# NCU01290, H/ACA ribonucleoprotein complex subunit CBF5 in Neurospora crassa

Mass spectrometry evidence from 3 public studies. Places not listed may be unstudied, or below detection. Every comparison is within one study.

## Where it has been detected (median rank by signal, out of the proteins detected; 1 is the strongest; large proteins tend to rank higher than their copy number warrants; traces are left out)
mycelium  no. 380 of 3600 (1 study)
cultured cells  no. 380 of 3200 (2 studies, 310 to 450)
conidia  no. 500 of 3600 (1 study)